Fibronectin type III domain containing 3B (Fndc3b) in Rattus norvegicus

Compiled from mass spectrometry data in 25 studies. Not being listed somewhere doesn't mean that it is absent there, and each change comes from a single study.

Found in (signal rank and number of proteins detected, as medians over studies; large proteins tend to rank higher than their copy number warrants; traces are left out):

biotube graft | #490 of 1600 (1 study)
bone marrow mesenchymal stromal cells | #1400 of 7300 (1 study)
R28 cells | #1400 of 4200 (1 study)
cardiomyocyte-neuron co-culture | #1100 of 2500 (1 study)
RCS cells | #1300 of 3400 (1 study)
cardiac fibroblasts | #1200 of 2800 (1 study)
prostate | #1500 of 3900 (1 study)
astrocytes | #1500 of 3700 (1 study)
cardiomyocytes | #1700 of 4200 (2 studies, 1600 to 1700)
INS-1E cells | #3300 of 10000 (1 study)
submandibular gland | #2300 of 4700 (1 study)
NR8383 cells | #2800 of 6000 (1 study)
Sertoli cells | #2400 of 4400 (1 study)
glomerulus | #3000 of 6200 (1 study)
atrial cardiomyocytes | #3000 of 4400 (1 study)
primitive heart tube | #4000 of 7100 (1 study)
kidney tubules | #3700 of 5900 (1 study)
heart primordium | #4600 of 7200 (1 study)
neurointermediate lobe of pituitary | #4700 of 7000 (1 study)
heart | #4700 of 6700 (1 study)

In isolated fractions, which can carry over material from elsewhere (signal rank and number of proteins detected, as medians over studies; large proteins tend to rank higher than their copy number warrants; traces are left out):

L6 myoblasts, membranes | #440 of 6200 (1 study)
INS-1E cells, membranes | #1400 of 9300 (1 study)

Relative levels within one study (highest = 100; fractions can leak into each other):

fractions of INS-1E cells: membranes 100, nucleus 38, whole 33, cytoplasm 2

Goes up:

pregnancy (day 18 of gestation) vs non-pregnant [liver of adult female Wistar rats]: 1.9x (n=7)
Tbx18 transduction vs GFP transduction [neonatal rat ventricular myocytes in culture]: 1.5x (n=5)

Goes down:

angiotumoroid (tumor cells plus microvascular fragments) vs microvascular fragment spheroid [angiotumoroids of primary rat breast tumor cells co-cultured with adipose-derived microvascular fragments in low-attachment culture vs spheroids of rat adipose-derived microvascular fragments grown in low-attachment culture]: 1.6x (n=4)
thapsigargin 200 nM (16 h) vs untreated [rat INS-1E insulinoma cells]: 1.5x (n=2)
thapsigargin 200 nM (24 h) vs untreated [rat INS-1E insulinoma cells]: 1.5x (n=2)
3 days of differentiation vs undifferentiated myoblasts [membrane-enriched fraction of rat L6 myoblast cell line differentiated into myotubes]: 1.7x (n=3)
7-day myotubes vs undifferentiated myoblasts [membrane-enriched fraction of rat L6 myoblast cell line differentiated into myotubes]: 2.4x (n=3)

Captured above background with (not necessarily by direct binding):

AKAP2 immunoprecipitation vs control IgG [anti-AKAP2 immunoprecipitations from primary rat cardiac fibroblasts]: quantified only in AKAP2 IP (n=3)
Tent5a wild-type pull-down vs uninduced control pull-down [anti-HA pull-downs from rat INS-1E cells]: 220x (n=4)
catalytically inactive Tent5a M1 pull-down vs uninduced control pull-down [anti-HA pull-downs from rat INS-1E cells]: 230x (n=4)

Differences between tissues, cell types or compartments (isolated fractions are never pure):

cardiac fibroblasts vs cardiomyocytes [Rattus norvegicus]: 1.7x higher (n=3)
cytoplasm vs total lysate [Rattus norvegicus INS-1E cells]: 26x lower (n=3)
membrane fraction vs total lysate [Rattus norvegicus INS-1E cells]: 2.4x higher (n=3)